## Itgam – Integrin subunit alpha D in Rattus norvegicus [A0A0G2K4L8]

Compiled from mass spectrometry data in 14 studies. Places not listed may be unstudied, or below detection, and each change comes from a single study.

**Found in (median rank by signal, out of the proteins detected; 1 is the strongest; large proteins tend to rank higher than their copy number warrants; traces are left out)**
* biotube graft | rank 41 of 1600 (1 study)
* blood | rank 540 of 1400 (1 study)
* cerebral cortex | rank 1900 of 3900 (1 study)
* frontal cortex | rank 2900 of 6700 (1 study)
* skeletal muscle | rank 2200 of 3400 (1 study)
* hippocampus | rank 3500 of 8000 (3 studies, 2500 to 5500)
* cardiomyocytes | rank 2700 of 4000 (1 study)
* lung | rank 3200 of 5100 (1 study)
* neurointermediate lobe of pituitary | rank 3900 of 7400 (2 studies, 3000 to 4700)
* trigeminal ganglion | rank 3200 of 4800 (1 study)
* spinal cord | rank 4000 of 7100 (1 study)

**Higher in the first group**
* MCAO with 14 days reperfusion vs sham — right cerebral cortex of adult rats — 1.6-fold (n=4)
* NHE6 knockout vs wild type — hippocampus of young (1.5-month-old) male rats — 1.7-fold (n=7)
* NHE6 knockout vs wild type — hippocampus of 8.5-month-old male rats — 2.3-fold (n=7)

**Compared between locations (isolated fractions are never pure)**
* defect callus with scaffold vs contralateral bone, diabetic rats, 21 days — femoral bone tissue of rats — 1.9-fold lower (n=4)
* leg muscle vs kidney — Rattus norvegicus — 9.3-fold higher (n=4)